# Muscle mitochondrial lipids in Nampt knockout versus control mice after treadmill running (negative ion mode)

NAMPT catalyses the rate-limiting step in recycling nicotinamide into NAD+. Here it was deleted in adult mouse skeletal muscle using a tamoxifen-inducible, muscle-specific Cre, and Cre-negative tamoxifen-treated littermates served as controls. The study found that the resulting loss of about 85% of muscle NAD+ left muscle structure, function and exercise tolerance intact, contrary to the common view that NAD depletion is harmful. Both groups ran on a treadmill before mitochondria were isolated from muscle and their lipids profiled in negative ion mode.

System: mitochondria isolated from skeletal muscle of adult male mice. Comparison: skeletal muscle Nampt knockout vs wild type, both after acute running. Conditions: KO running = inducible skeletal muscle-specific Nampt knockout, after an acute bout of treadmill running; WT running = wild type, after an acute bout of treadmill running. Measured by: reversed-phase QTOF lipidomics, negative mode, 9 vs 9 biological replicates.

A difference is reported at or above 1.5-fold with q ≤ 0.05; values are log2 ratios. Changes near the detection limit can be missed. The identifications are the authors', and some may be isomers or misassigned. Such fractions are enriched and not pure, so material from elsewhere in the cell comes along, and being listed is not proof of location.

Of 612 compounds tested, none was higher and 3 lower in “KO running” than in “WT running”.

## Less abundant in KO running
PC P-18:0_16:1: -0.8; PC O-34:1: -0.7; PE O-18:3_22:6: -0.7.

The three lipids found lower in the knockout are all ether-linked: the plasmalogen PC P-18:0_16:1, PC O-34:1 and PE O-18:3_22:6. Ether lipid synthesis needs fatty alcohols produced by an NADPH-dependent reductase, so a link to NAD(P) supply is plausible but unproven.